Protein content of Neurospora crassa conidia (rows 1–507 of 3550)

Asexual spores (conidia) of Neurospora crassa were produced on Vogel's agar under light–dark cycles, harvested in water, freeze-dried and extracted whole in hot SDS for label-free proteomics. The material pools a wild-type strain and a mutant lacking the clock-controlled transcription factor ccg-8, whose loss alters the spore surface. Protein levels are estimated from spectral counts.

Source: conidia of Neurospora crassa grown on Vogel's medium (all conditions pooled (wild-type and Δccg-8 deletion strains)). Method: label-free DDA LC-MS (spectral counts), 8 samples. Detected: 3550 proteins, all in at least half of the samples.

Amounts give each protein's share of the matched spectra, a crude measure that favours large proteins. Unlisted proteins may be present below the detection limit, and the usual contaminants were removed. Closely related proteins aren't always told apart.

Gene	Protein	Amount (ppm)	Found in
tef-1	Elongation factor 1-alpha	4700	8/8
emp-7	Enolase	4000	8/8
cel-2	Fatty acid synthase beta subunit dehydratase	3300	8/8
cot-3	Elongation factor 2	3300	8/8
mig-6	Zinc-containing alcohol dehydrogenase	3000	8/8
cel-1	Fatty acid synthase subunit alpha	2600	8/8
atp-2	ATP synthase subunit beta, mitochondrial	2500	8/8
NCU07922	Elongation factor 3	2400	8/8
NCU02136	Transaldolase	2400	8/8
gpd-1	Glyceraldehyde-3-phosphate dehydrogenase	2400	8/8
hsp70-5	Hsp70-like protein	2300	8/8
NCU06265	Uncharacterized protein	2300	8/8
NCU00018	Cell division control protein Cdc48	2300	8/8
hsps-1	Heat shock 70 kDa protein	2300	8/8
met-8	5-methyltetrahydropteroyltriglutamate--homocysteine S-methyltransferase	2200	8/8
atp-1	ATP synthase subunit alpha, mitochondrial	2200	8/8
NCU08535	Acetyl-CoA carboxylase	2200	8/8
NCU04538	Uncharacterized protein	2200	8/8
tca-3	Aconitate hydratase, mitochondrial	2000	8/8
suc	Pyruvate carboxylase	2000	8/8
pgk-1	Phosphoglycerate kinase	2000	8/8
NCU01328	Transketolase	2000	8/8
pyr-3	Multifunctional protein pyr-3	1900	8/8
grp78	Endoplasmic reticulum chaperone BiP	1900	8/8
ppm-2	6-phosphogluconate dehydrogenase, decarboxylating	1900	8/8
mig-4	Oxidoreductase	1900	8/8
cat-1	Catalase-1	1900	8/8
tca-12	Succinate dehydrogenase [ubiquinone] flavoprotein subunit, mitochondrial	1800	8/8
NCU07027	Alpha-1,4 glucan phosphorylase	1800	8/8
cys-4	Sulfite reductase beta subunit	1800	8/8
tif-1	ATP-dependent RNA helicase eIF4A	1700	8/8
tca-7	2-oxoglutarate dehydrogenase, mitochondrial	1700	8/8
hsp80	Heat shock protein 80	1700	8/8
fba	Fructose-bisphosphate aldolase	1700	8/8
leu-6	Leucine--tRNA ligase, cytoplasmic	1600	8/8
hsp88	Heat shock protein hsp88	1600	8/8
act	Actin	1600	8/8
hsp70-2	non-chaperonin molecular chaperone ATPase	1600	8/8
B7H23.070	Mitochondrial outer membrane protein porin	1600	8/8
cpc-2	Small ribosomal subunit protein RACK1	1500	8/8
NCU02510	Clathrin heavy chain	1500	8/8
prt-1	Eukaryotic translation initiation factor 3 subunit B	1500	8/8
NCU06413	Uncharacterized protein	1500	8/8
crp-10	40S ribosomal protein S3	1500	8/8
katG	Catalase-peroxidase	1500	8/8
tca-15	Malate dehydrogenase	1500	8/8
fox-2	Peroxisomal hydratase-dehydrogenase-epimerase	1500	8/8
NCU04823	NADP-dependent alcohol dehydrogenase C, variant	1500	8/8
pma-1	Plasma membrane ATPase	1500	8/8
NCU09223	Protein disulfide-isomerase	1500	8/8
eif3a	Eukaryotic translation initiation factor 3 subunit A	1500	8/8
NCU09228	Aminopeptidase	1500	8/8
NCU02134	Probable endonuclease LCL3	1400	8/8
nfh-2	14-3-3 family protein 7	1400	8/8
ad-5	Bifunctional purine biosynthesis protein	1400	8/8
rpl-5	Large ribosomal subunit protein uL18	1400	8/8
pgi-1	Glucose-6-phosphate isomerase	1400	8/8
NCU02407	Dihydrolipoyl dehydrogenase	1400	8/8
NCU03897	RNA binding effector protein Scp160	1400	8/8
pep	Mitochondrial-processing peptidase subunit beta	1400	8/8
acu-3	Isocitrate lyase	1400	8/8
ace-8	Pyruvate kinase	1400	8/8
NCU05069	FAD dependent oxidoreductase	1300	8/8
NCU03757	60S ribosomal protein L4-A	1300	8/8
acu-9	Malate synthase, glyoxysomal	1300	8/8
NCU02797	UTP--glucose-1-phosphate uridylyltransferase	1300	8/8
gfa1	glutamine--fructose-6-phosphate transaminase (isomerizing)	1300	8/8
vma-1	V-type proton ATPase catalytic subunit A	1300	8/8
adh-1	Alcohol dehydrogenase 1	1300	8/8
hsp60	Heat shock protein 60	1300	8/8
arg-3	Carbamoyl phosphate synthase arginine-specific large chain, mitochondrial	1300	8/8
NCU02580	Fumarate reductase Osm1	1300	8/8
NCU09111	Glucose-6-phosphate 1-dehydrogenase	1300	8/8
ALA1	Alanine--tRNA ligase	1300	8/8
NCU00743	Glycogen debranching enzyme	1300	8/8
nip-1	Eukaryotic translation initiation factor 3 subunit C	1300	8/8
NCU07868	MIF4G domain-containing protein	1300	8/8
NCU10058	phosphoglucomutase (alpha-D-glucose-1,6-bisphosphate-dependent)	1300	8/8
NCU03415	Aldehyde dehydrogenase	1300	8/8
for	Serine hydroxymethyltransferase, cytosolic	1300	8/8
NCU05041	Trehalose-phosphatase	1300	8/8
tca-5	Isocitrate dehydrogenase	1300	8/8
NCU05803	Translational activator	1300	8/8
NCU05288	Rab GDP dissociation inhibitor	1200	8/8
hsp98	Heat shock protein hsp98	1200	8/8
emp-6	phosphoglycerate mutase (2,3-diphosphoglycerate-independent)	1200	8/8
NCU05454	glycerol-3-phosphate dehydrogenase	1200	8/8
rpn-1	26S proteasome regulatory subunit rpn-1	1200	8/8
NCU09057	LEA domain-containing protein	1200	8/8
NCU03826	Elongation factor 1-gamma	1200	8/8
NCU04380	Acyl-CoA synthetase	1200	8/8
rps1	Small ribosomal subunit protein eS1	1200	8/8
NCU04370	E1 ubiquitin-activating enzyme	1200	8/8
NCU06047	40S ribosomal protein S2	1200	8/8
ilv-2	Ketol-acid reductoisomerase, mitochondrial	1200	8/8
NCU05488	RNA-binding protein Vip1	1200	8/8
NCU06603	D-lactate dehydratase	1200	8/8
tom70	Mitochondrial import receptor subunit tom70	1200	8/8
NCU08002	Carnitine acetyl transferase	1200	8/8
ncw-4	Non-anchored cell wall protein 4	1200	8/8
NCU05850	Rubredoxin-NAD(+) reductase	1100	8/8
NCU00422	Curved DNA-binding protein	1100	8/8
cat-4	catalase	1100	8/8
cut-1	HAD-superfamily hydrolase	1100	8/8
acu-6	Phosphoenolpyruvate carboxykinase (ATP)	1100	8/8
B11B22.010	E3 ubiquitin-protein ligase TOM1-like	1100	8/8
emp-3	ATP-dependent 6-phosphofructokinase	1100	8/8
NCU00884	NAD dependent epimerase/dehydratase	1100	8/8
NCU10066	Coatomer subunit alpha	1100	8/8
tif-51	Eukaryotic translation initiation factor 5A	1100	8/8
NCU02181	40S ribosomal protein S4	1100	8/8
cfp	Pyruvate decarboxylase	1100	8/8
drh-9	ATP-dependent RNA helicase ded1	1100	8/8
cym-1	Presequence protease, mitochondrial	1100	8/8
NCU10020	Methionine synthase	1100	8/8
NCU07345	Uncharacterized protein	1100	8/8
ubi::crp-6	Ubiquitin-ribosomal protein eS31 fusion protein	1100	8/8
rpt-3	26S protease regulatory subunit 6B	1100	8/8
tub-2	Tubulin beta chain	1100	8/8
NCU04415	Stress response protein ish1	1100	8/8
rkr-1	E3 ubiquitin-protein ligase listerin	1100	8/8
arg-6	Protein arg-6, mitochondrial	1100	8/8
sec31	Protein transport protein sec31	1100	8/8
NCU09536	Reverse transcriptase domain-containing protein	1100	4/8
NCU09076	ATP-dependent RNA helicase SUB2	1100	8/8
NCU05304	Nuclear segregation protein	1100	8/8
NCU02263	Sec14 cytosolic factor	1100	8/8
NCU08411	Aspartate aminotransferase	1100	8/8
en(am)-2	glutamate synthase (NADH)	1100	8/8
clu1	Clustered mitochondria protein homolog	1000	8/8
NCU02207	CCT-beta	1000	8/8
NCU04796	acetyl-CoA C-acyltransferase	1000	8/8
nuo78	NADH-ubiquinone oxidoreductase 78 kDa subunit, mitochondrial	1000	8/8
NCU00680	2-methylcitrate dehydratase	1000	8/8
NCU00225	Hyaluronan/mRNA-binding protein domain-containing protein	1000	8/8
NCU04667	Cell surface protein	1000	8/8
NCU03575	isoleucine--tRNA ligase	1000	8/8
mcr-1	NADH-cytochrome b5 reductase 2	1000	8/8
NCU01992	Coatomer subunit gamma	1000	8/8
aro-1	Pentafunctional AROM polypeptide	1000	8/8
NCU00575	Glucokinase	1000	8/8
NCU08875	Cullin binding protein CanA	1000	8/8
NCU02044	Obg-like ATPase 1	1000	8/8
fkr-2	FK506-binding protein 1A	1000	8/8
mic60	MICOS complex subunit mic60	1000	8/8
cit-1	Citrate synthase, mitochondrial	1000	8/8
NCU03797	ubiquitinyl hydrolase 1	1000	8/8
acu-5	Acetyl-coenzyme A synthetase	990	8/8
NCU02744	60S ribosomal protein L9	990	8/8
NCU04463	Non-repetitive nucleoporin	990	8/8
NCU06432	40S ribosomal protein S12	990	8/8
NCU07982	Acetolactate synthase	990	8/8
NCU02930	NADP-dependent oxidoreductase domain-containing protein	980	8/8
fim	Fimbrin	980	8/8
NCU04579	dihydroxy-acid dehydratase	980	8/8
gh3-3	beta-glucosidase	980	8/8
B14D6.310	Probable ATP-citrate synthase subunit 1	970	8/8
acd-1	Acyl-CoA dehydrogenase	970	8/8
ipp-1	Inorganic pyrophosphatase	970	8/8
ndk-1	Nucleoside diphosphate kinase	970	8/8
pabp-1	Polyadenylate-binding protein, cytoplasmic and nuclear	960	8/8
NCU01424	DUF636 domain-containing protein	960	8/8
leu-2	3-isopropylmalate dehydratase	960	8/8
nuo-51	NADH-ubiquinone oxidoreductase 51 kDa subunit, mitochondrial	960	8/8
nop-58	Nucleolar protein 58	960	8/8
NCU09861	Ser/Thr protein phosphatase, variant	950	8/8
mrp-3	Dihydrolipoyllysine-residue acetyltransferase component of pyruvate dehydrogenase complex, mitochondrial	950	8/8
pim1	Lon protease homolog, mitochondrial	950	8/8
rpt-1	26S protease regulatory subunit 7	950	8/8
rpn-2	26S proteasome regulatory subunit RPN2	940	8/8
ilv-5	Pyruvate decarboxylase	940	8/8
NCU09210	Dyp-type peroxidase	940	8/8
vma-2	V-type proton ATPase subunit B	940	8/8
NCU03125	NIMA-interacting protein TinC	940	8/8
NCU07153	Glutamate carboxypeptidase	940	8/8
NCU03877	C-1-tetrahydrofolate synthase	940	8/8
NCU08195	arginine--tRNA ligase	940	8/8
NCU09041	L-xylulose reductase	940	8/8
his-3	Histidine biosynthesis trifunctional protein	940	8/8
gdh-1	NAD-specific glutamate dehydrogenase	930	8/8
NCU00481	A-pheromone processing metallopeptidase Ste23	930	8/8
NCU04790	Eukaryotic peptide chain release factor GTP-binding subunit	930	8/8
csr-1	Peptidyl-prolyl cis-trans isomerase, mitochondrial	930	8/8
NCU02701	Dipeptidyl peptidase 3	930	8/8
crp-74	Large ribosomal subunit protein uL1	920	8/8
map-1	Matrix AAA protease MAP-1	920	8/8
NCU07319	Coatomer subunit beta'	920	8/8
cys-18	Adenosylhomocysteinase	910	8/8
rps-14	Small ribosomal subunit protein uS11	910	8/8
ucr-1	Cytochrome b-c1 complex subunit 2, mitochondrial	910	8/8
NCU06506	Uncharacterized protein	910	8/8
NCU08920	ATP-binding cassette sub-family F member 2	900	8/8
NCU05301	Methyltransferase	900	8/8
NCU08894	glutamate--tRNA ligase	900	8/8
gcy-1	Gld1	900	8/8
NCU02685	Pre-mRNA splicing helicase	900	8/8
eat-2	Cytoskeleton assembly control protein Sla2	900	8/8
NCU04404	Coatomer subunit beta	900	8/8
NCU11395	S-(Hydroxymethyl)glutathione dehydrogenase	890	8/8
NCU02438	dihydrolipoyllysine-residue succinyltransferase	880	8/8
NCU05120	DNA-directed RNA polymerase subunit beta	880	8/8
cyt-20	Valine--tRNA ligase, mitochondrial	880	8/8
NCU02124	Dienelactone hydrolase, variant	880	8/8
NCU07826	40S ribosomal protein S19	870	8/8
NCU00915	aspartate--tRNA ligase	870	8/8
rpl-3	Large ribosomal subunit protein uL3	870	8/8
ccg-14	Clock controlled protein CCG-14	870	8/8
NCU05429	1,4-alpha-glucan-branching enzyme	870	8/8
prk-1	Protein kinase gsk3	870	8/8
NCU05270	Eukaryotic translation initiation factor 5B	870	8/8
bli-3	Protein bli-3	870	8/8
fdh	Formate dehydrogenase	860	8/8
NCU01768	Mannosyl-oligosaccharide glucosidase	860	8/8
rps-5	Small ribosomal subunit protein uS7	860	8/8
NCU01233	Aldose reductase	860	8/8
tca-6	isocitrate dehydrogenase (NAD(+))	860	8/8
NCU03061	Translation initiation factor RLI1	860	8/8
NCU03748	Saccharopine dehydrogenase	860	8/8
NCU01820	Exportin-1	860	8/8
NCU06803	Glutamate decarboxylase	860	8/8
NCU10073	Actin binding protein	850	8/8
NCU09821	Oxidoreductase	850	8/8
NCU03425	threonine synthase	850	8/8
tca-4	isocitrate dehydrogenase (NAD(+))	850	8/8
tba-1	Tubulin alpha-A chain	850	8/8
fbp-1	fructose-bisphosphatase	850	8/8
app	DUF1881 domain-containing protein	850	8/8
NCU08434	5-methyltetrahydropteroyltriglutamate-homocysteine methyltransferase	850	8/8
NCU07926	glutamine--tRNA ligase	850	8/8
NCU00414	adenosine kinase	840	8/8
NCU02810	protein-synthesizing GTPase	840	8/8
ccg-9	Clock-controlled protein 9	840	8/8
NCU02103	DNA-directed RNA polymerase subunit	840	8/8
NCU07495	Sphingolipid long chain base-responsive protein LSP1	840	8/8
NCU05620	Proteasome activator subunit 4	840	8/8
tca-16	Malate dehydrogenase	830	8/8
NCU08998	4-aminobutyrate aminotransferase	830	8/8
NCU08685	phosphoribosylformylglycinamidine synthase	830	8/8
NCU09266	methylmalonate-semialdehyde dehydrogenase (CoA acylating)	830	8/8
sec23-1	Protein transport protein sec23	830	8/8
lys-3	Alpha-aminoadipate reductase	830	8/8
gul-1	Cell wall biogenesis protein phosphatase Ssd1	830	8/8
NCU02109	UDP-N-acetylglucosamine diphosphorylase	830	8/8
NCU04779	60S ribosomal protein L8	820	8/8
ace-2	Pyruvate dehydrogenase E1 component subunit alpha	820	8/8
NCU00177	Phosphoribosylformylglycinamidine cyclo-ligase	820	8/8
NCU01443	serine--tRNA ligase	810	8/8
NCU04059	Nucleoprotein TPR/MLP1 domain-containing protein	810	8/8
tba-2	Tubulin alpha-B chain	810	8/8
dak-1	Dihydroxyacetone kinase 1	810	8/8
NCU00405	glycine--tRNA ligase	810	8/8
NCU01249	Importin subunit alpha	810	8/8
rhd	Mitochondrial peroxiredoxin PRX1	810	8/8
cys-11	Sulfate adenylyltransferase	800	8/8
NCU01654	Long-chain-fatty-acid-CoA ligase 1	800	8/8
NCU08418	tripeptidyl-peptidase II	800	8/8
NCU04600	Protein phosphatase 2C homolog 2	800	8/8
NCU00634	Ribosomal protein L14	800	8/8
NCU02322	Mannose-6-phosphate isomerase	800	8/8
NCU06652	S-(hydroxymethyl)glutathione dehydrogenase	800	8/8
rps-0	Small ribosomal subunit protein uS11	800	8/8
NCU07567	CCT-theta	800	8/8
NCU08888	phenylalanine--tRNA ligase	800	8/8
NCU03358	Ketoreductase	800	8/8
p0	Large ribosomal subunit protein uL10	800	8/8
NCU07735	Grp1p	790	8/8
NCU09485	Chaperone dnaK	790	8/8
NCU02839	T-complex protein 1 subunit delta	790	8/8
NCU05391	Uncharacterized protein	790	8/8
NCU03737	Elongation factor Tu	790	8/8
NCU05363	26S protease regulatory subunit 8	790	8/8
NCU04410	tRNA ligase	790	8/8
NCU01843	T-complex protein 1 subunit gamma	780	8/8
NCU01824	UDP-galactopyranose mutase	780	8/8
spe-3	Spermidine synthase	780	8/8
naf-1	Nucleosome assembly protein	780	8/8
tca-9	Succinate--CoA ligase [ADP-forming] subunit beta, mitochondrial	780	8/8
hel-2	RuvB-like helicase 2	780	8/8
NCU03749	hydroxyacylglutathione hydrolase	780	8/8
hH4-1	Histone H4	780	8/8
NCU09808	Dynamin-1	780	8/8
NCU03194	Phosphoribosylaminoimidazole carboxylase	780	8/8
NCU09700	T-complex protein 1 subunit eta	780	8/8
NCU00413	60S ribosomal protein L2	770	8/8
NCU02540	Meiotic expression up-regulated protein 14	770	8/8
NCU04784	Peptidase S59 domain-containing protein	770	8/8
NCU09732	acetyl-CoA C-acetyltransferase	770	8/8
NCU08003	RSC complex subunit	760	8/8
NCU06943	Nucleolar protein 56	760	8/8
NCU03076	Multifunctional fusion protein	760	8/8
NCU01107	Short-chain dehydrogenase	760	8/8
npc-2	Nascent polypeptide-associated complex subunit beta	760	8/8
NCU06460	3-phytase	750	8/8
adk-1	Adenylate kinase	750	8/8
NCU09693	Uncharacterized protein	750	8/8
NCU03980	T-complex protein 1 subunit epsilon	750	8/8
gdh	NADP-specific glutamate dehydrogenase	750	8/8
spt-6	Transcription elongation factor spt-6	750	8/8
rpl-7	Large ribosomal subunit protein uL30	750	8/8
NCU09931	Oxidoreductase	750	8/8
arg-1	argininosuccinate synthase	750	8/8
NCU00695	FAS1 domain-containing protein	740	8/8
NCU00591	Methylcrotonoyl-CoA carboxylase subunit alpha	740	8/8
NCU04669	DUF5923 domain-containing protein	740	8/8
tpi-1	Triosephosphate isomerase	740	8/8
NCU06783	ATP citrate synthase	740	8/8
nfh-1	DNA damage checkpoint protein rad24	740	8/8
rpt-2	26S protease regulatory subunit 4	740	8/8
NCU04020	Lysine--tRNA ligase	740	8/8
ncd-2	Nitronate monooxygenase	740	8/8
NCU00488	Protein phosphatase PP2A regulatory subunit A	740	8/8
bdp-3	Bromodomain protein-3	740	8/8
sod-2	Superoxide dismutase [Mn], mitochondrial	740	8/8
rpn-5	26S proteasome non-ATPase regulatory subunit 12	740	8/8
NCU08004	Probable electron transfer flavoprotein subunit alpha	740	8/8
NCU00199	Nucleoporin NUP188	740	8/8
NCU06678	5'-3' exoribonuclease 1	740	8/8
trp-5	tryptophan--tRNA ligase	730	8/8
NCU02572	116 kDa U5 small nuclear ribonucleoprotein component	730	8/8
NCU00714	Heat shock protein STI1	730	8/8
ctc-2	FACT complex subunit ctc-2	730	8/8
NCU04368	Glutathione S-transferase Gst3	730	8/8
NCU02357	Importin subunit beta-3	730	8/8
crn	Coronin	730	8/8
acd-2	Acyl-CoA dehydrogenase	730	8/8
emp-1	Phosphotransferase	730	8/8
NCU09265	Calreticulin	720	8/8
NCU06226	60S ribosomal protein L25	720	8/8
pyr-7	CTP synthase	720	8/8
dbp-5	ATP-dependent RNA helicase dbp-5	720	8/8
NCU04192	Vacuolar aspartyl aminopeptidase Lap4	720	8/8
rna-14	mRNA 3'-end-processing protein rna-14	720	8/8
NCU04583	Acetyltransferase	720	8/8
NCU04449	proline--tRNA ligase	720	8/8
NCU00692	Chaperone dnaK	720	8/8
nuo40	NADH-ubiquinone oxidoreductase 40 kDa subunit, mitochondrial	720	8/8
camk-4	Serine/threonine-protein kinase	720	8/8
NCU04100	Vacuolar sorting protein 1	720	8/8
NCU08216	Cystathionine beta-synthase	720	8/8
msp-5	Pre-mRNA-splicing factor rse1	710	8/8
hex-1	Woronin body major protein	710	8/8
sec24	Protein transport protein sec24	710	8/8
ccp-1	Cytochrome c peroxidase, mitochondrial	710	8/8
tca-14	fumarate hydratase	710	8/8
NCU04104	Chromosome segregation protein Cse1	710	8/8
inv	beta-fructofuranosidase	700	8/8
int-6	Eukaryotic translation initiation factor 3 subunit E	700	8/8
NCU01439	phosphoglycerate dehydrogenase	700	8/8
NCU04766	Ccr4-Not transcription complex subunit	700	8/8
NCU05777	Ubiquitin carboxyl-terminal hydrolase	700	8/8
NCU07574	NTF2 and RRM domain-containing protein	700	8/8
NCU06251	KH domain RNA-binding protein	700	8/8
NCU08389	60S ribosomal protein L20	700	8/8
gua-3	GMP synthase [glutamine-hydrolyzing]	700	8/8
NCU07273	Bet v1-like protein	700	8/8
NCU05642	cysteine--tRNA ligase	700	8/8
NCU04448	T-complex protein 1 subunit alpha	700	8/8
NCU06441	D-lactate dehydrogenase 2	700	8/8
atp7	ATP synthase subunit d, mitochondrial	700	8/8
NCU06457	asparagine--tRNA ligase	690	8/8
gh13-1	Alpha-amylase	690	8/8
NCU04605	Calcofluor white hypersensitive protein	690	8/8
fes-1	Cytochrome b-c1 complex subunit Rieske, mitochondrial	690	8/8
NCU00366	Eukaryotic translation initiation factor 5	690	8/8
erp38	Protein disulfide-isomerase erp38	690	8/8
leu-4	2-isopropylmalate synthase	690	8/8
NCU08604	Nucleoporin Nup159/Nup146 N-terminal domain-containing protein	690	8/8
NCU09119	ATP synthase subunit gamma	690	8/8
NCU02513	ATP-dependent (S)-NAD(P)H-hydrate dehydratase	680	8/8
NCU05095	phenylalanine--tRNA ligase	680	8/8
NCU06307	Multisynthetase complex auxiliary component p43	680	8/8
NCU02571	acetyl-CoA C-acetyltransferase	680	8/8
gh31-1	alpha-glucosidase	680	8/8
NCU02267	Mitochondrial protein Fmp25	680	8/8
lys-5	Homocitrate synthase, variant 2	680	8/8
crf4-3	PWWP domain-containing protein	680	8/8
NCU03387	Vesicular-fusion protein SEC18	680	8/8
ppm-3	Ribose-5-phosphate isomerase	670	8/8
mig-3	12-oxophytodienoate reductase 1	670	8/8
NCU08297	Cell division control protein 3	670	8/8
drh-1	ATP-dependent RNA helicase dbp2	670	8/8
NCU02011	Importin subunit beta-1	670	8/8
rpt-5	Regulatory particle, ATPase-like-5 protein	670	8/8
NCU04474	Sulfite oxidase	670	8/8
NCU03565	Ribosomal protein L26	660	8/8
rib-3	GTP cyclohydrolase II	660	8/8
NCU06123	Phosphoketolase	660	8/8
NCU06643	Oleate-induced peroxisomal protein	660	8/8
rpt-4	Proteasome 26S subunit	660	8/8
gtr-1	Glutathione reductase	660	8/8
un-25	60S ribosomal protein L13	660	8/8
NCU08771	Acetolactate synthase	660	8/8
nop-1	rRNA 2'-O-methyltransferase fibrillarin	660	8/8
gcy-3	Aldose reductase	660	8/8
NCU03117	Inosine-5'-monophosphate dehydrogenase	660	8/8
NCU05498	DUF6699 domain-containing protein	660	8/8
NCU02404	RNP domain-containing protein	650	8/8
cbs-2	Putative serine hydroxymethyltransferase, mitochondrial	650	8/8
NCU00457	Translation initiation factor 4B	650	8/8
NCU06464	Translationally-controlled tumor protein homolog	650	8/8
NCU04511	Bud site selection protein 7	650	8/8
tom40	Mitochondrial import receptor subunit tom40	650	8/8
NCU07465	Mitochondrial phosphate carrier protein 2	650	8/8
NCU04569	5-oxoprolinase	650	8/8
NCU04292	Branched-chain-amino-acid aminotransferase	650	8/8
NCU08502	40S ribosomal protein S6	640	8/8
bli-4	Putative oxidoreductase bli-4, mitochondrial	640	8/8
NCU06035	Elongation factor 1-beta	640	8/8
tif-34	Eukaryotic translation initiation factor 3 subunit I	640	8/8
NCU00493	Coatomer subunit delta	640	8/8
vma-13	V-type proton ATPase subunit H	640	8/8
NCU06247	AMP-activated protein kinase glycogen-binding domain-containing protein	640	8/8
NCU01240	DUF1688-domain-containing protein	640	8/8
ad-4	Adenylosuccinate lyase	630	8/8
NCU05837	Vacuolar protein sorting-associated protein	630	8/8
NCU03861	Glutaminase A	630	8/8
ota	Ornithine aminotransferase	630	8/8
grg-1	Glucose-repressible gene protein	630	8/8
arg-10	Arginosuccinase	630	8/8
rpn-11	26S proteasome regulatory subunit RPN11	630	8/8
NCU00326	Calcium homeostasis protein Regucalcin	620	8/8
treB	Cytosolic neutral trehalase	620	8/8
NCU04636	cysteine desulfurase	620	8/8
NCU07182	40S ribosomal protein S24	620	8/8
NCU06578	KapG protein	620	8/8
un-16	40S ribosomal protein S9	620	8/8
NCU05633	Stomatin family protein	620	8/8
NCU09709	T-complex protein 1 subunit zeta	620	8/8
NCU08949	DUF1761-domain-containing protein	620	8/8
leu-1	3-isopropylmalate dehydrogenase	620	8/8
NCU05804	Ribosomal protein L19	610	8/8
NCU00627	DUF8035 domain-containing protein	610	8/8
NCU00793	Trehalose phosphate synthase	610	8/8
NCU07733	Probable electron transfer flavoprotein subunit beta	610	8/8
gh18-4	chitinase	610	8/8
NCU10051	nitric oxide dioxygenase	610	8/8
atp-5	ATP synthase subunit 5, mitochondrial	610	8/8
tpm	Tropomyosin	610	8/8
NCU08133	Carbonic anhydrase	610	8/8
NCU00209	Nuclear pore complex protein An-Nup82	610	8/8
NCU03886	PH domain-containing protein	610	8/8
NCU02887	Voltage-gated potassium channel beta-2 subunit	610	8/8
B1O14.280	NADH-ubiquinone oxidoreductase 20.8 kDa subunit	610	8/8
NCU09648	Aldehyde dehydrogenase	610	8/8
NCU02742	Uncharacterized protein	600	8/8
rps-17	Small ribosomal subunit protein eS17	600	8/8
NCU03009	Zuotin	600	8/8
NCU02695	HMG box domain-containing protein	600	8/8
NCU00614	ER membrane protein complex subunit 1	600	8/8
NCU00475	40S ribosomal protein S18	600	8/8
nuo-49	NADH-ubiquinone oxidoreductase 49 kDa subunit, mitochondrial	600	8/8
cyt-19	ATP-dependent RNA helicase cyt-19, mitochondrial	600	8/8
ilv-4	Acetolactate synthase small subunit	600	8/8
gsy-1	Glycogen [starch] synthase	600	8/8
cul-1	Cullin 1	600	8/8
NCU09646	acetyl-CoA C-acyltransferase	600	8/8
cyc-1	Cytochrome c	600	8/8
NCU02319	Aminopeptidase	600	8/8
pca-4	Proteasome subunit alpha type	600	8/8
trp-3	Tryptophan synthase	600	8/8
tim50	Mitochondrial import inner membrane translocase subunit tim50	590	8/8
NCU06543	short-chain 2-methylacyl-CoA dehydrogenase	590	8/8
NCU01702	Nuclear pore protein	590	8/8
NCU07474	Ergot alkaloid biosynthetic protein A	590	8/8
ehd3	Small ribosomal subunit protein mS47	590	8/8
NCU08669	Betaine aldehyde dehydrogenase 2	590	8/8
NCU01638	DNA-directed RNA polymerase subunit	590	8/8
NCU02765	RNA binding protein	590	8/8
rpn-9	Proteasome regulatory particle subunit	590	8/8
NCU07523	1,3-beta glucanase	590	8/8
NCU09903	Elongation factor 3	590	8/8
rpn-6	26S proteasome non-ATPase regulatory subunit 11	590	8/8
NCU04238	Histone H1-binding protein	590	8/8
crp-15	Small ribosomal subunit protein eS7	590	8/8
lys-7	Homoisocitrate dehydrogenase	590	8/8
rpn-8	26S proteasome regulatory subunit rpn-8	590	8/8
tca-10	Succinate dehydrogenase [ubiquinone] iron-sulfur subunit, mitochondrial	580	8/8
NCU06279	Eukaryotic translation initiation factor 3 subunit L	580	8/8
NCU03098	Glycosyl hydrolase	580	8/8
PSD2	Phosphatidylserine decarboxylase proenzyme 2	580	8/8
rpl-12	Large ribosomal subunit protein uL11	580	8/8
B12J7.040	Probable acetate kinase	580	8/8
aro-6	Phospho-2-dehydro-3-deoxyheptonate aldolase	580	8/8
NCU05040	CENP-V/GFA domain-containing protein	580	8/8
NCU00935	PH domain-containing protein	580	8/8
tca-8	Succinate--CoA ligase [ADP-forming] subunit alpha, mitochondrial	580	8/8
ran	GTP-binding nuclear protein GSP1/Ran	580	8/8
ilv-6	Branched-chain-amino-acid aminotransferase	580	8/8
NCU11027	Presequence protease, mitochondrial	580	8/8
NCU04069	3'(2'),5'-bisphosphate nucleotidase	570	8/8
acu-8	Acetyl-CoA hydrolase	570	8/8
pyr-4	Orotidine 5'-phosphate decarboxylase	570	8/8
nuo-31	NADH-ubiquinone oxidoreductase 30.4 kDa subunit, mitochondrial	570	8/8
NCU02481	methylisocitrate lyase	570	8/8
NCU06881	Succinyl-CoA:3-ketoacid-coenzyme A transferase	570	8/8
NCU01290	H/ACA ribonucleoprotein complex subunit CBF5	570	8/8
grpe	GrpE protein homolog, mitochondrial	570	8/8
NCU02459	DUF52 domain-containing protein	570	8/8
atp-3	ATP synthase subunit 4, mitochondrial	570	8/8
NCU06412	Uncharacterized protein	570	8/8
pph-3	Serine/threonine-protein phosphatase PP1	570	8/8
NCU03102	40S ribosomal protein S11	560	8/8
NCU08272	Cytochrome b2	560	8/8
NCU02464	Neuronal-specific septin-3	560	8/8
rdi-1	Rho-gdp dissociation inhibitor	560	8/8
NCU04640	Eukaryotic translation initiation factor 2 beta subunit	560	8/8
NCU00813	Disulfide isomerase	560	8/8

Alongside translation factors and glycolytic enzymes, mitochondrial TCA cycle enzymes (aconitase, succinate dehydrogenase, 2-oxoglutarate dehydrogenase, malate dehydrogenase), ATP synthase subunits and porin rank high. Catalase-1, the catalase typical of Neurospora conidia, and glycogen phosphorylase, which mobilises stored carbohydrate during germination, are among the most abundant proteins, as is the plasma membrane H+-ATPase. Spores of both strains are combined, so strain-specific differences are averaged.